Title: Probable serine/threonine-protein kinase PBL10 (PBL10), Arabidopsis thaliana

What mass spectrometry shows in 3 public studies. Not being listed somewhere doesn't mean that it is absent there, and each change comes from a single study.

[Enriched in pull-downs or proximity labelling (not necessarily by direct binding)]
TurboID-YFP-LTI6b pull-down vs no-bait background control, in Col-0, in streptavidin pull-downs from 5-day-old Arabidopsis thaliana whole seedlings: quantified only in Col-0 LTI6b bait (n=3)
TurboID-YFP-LTI6b pull-down vs untagged Col-0 background, in streptavidin pull-downs from biotin-treated Col-0 seedlings expressing TurboID-YFP-LTI6b vs streptavidin pull-downs from biotin-treated Col-0 seedlings without TurboID construct: quantified only in LTI6b in Col-0 (n=3)
TurboID-YFP-LTI6b pull-down vs untagged rhm1-1 background, in streptavidin pull-downs from biotin-treated rhm1-1 mutant seedlings expressing TurboID-YFP-LTI6b vs streptavidin pull-downs from biotin-treated rhm1-1 mutant seedlings without TurboID construct: quantified only in LTI6b in rhm1-1 (n=3)
TurboID-ROP6 pull-down vs TurboID-YFP alone, both IAA-treated, in streptavidin pull-downs from 7-day-old Arabidopsis thaliana seedlings expressing TurboID-Venus-ROP6 vs streptavidin pull-downs from 7-day-old Arabidopsis thaliana seedlings expressing TurboID-YFP: 6.5× (n=3)
NRL5-miniTurbo pull-down vs promoter-only YFP-miniTurbo, both on control plates, in miniTurbo proximity-labelling pull-downs from Arabidopsis thaliana seedlings: 22× (n=6)
NRL5 P335L-miniTurbo pull-down vs promoter-only YFP-miniTurbo, both on control plates, in miniTurbo proximity-labelling pull-downs from Arabidopsis thaliana seedlings: 23× (n=6)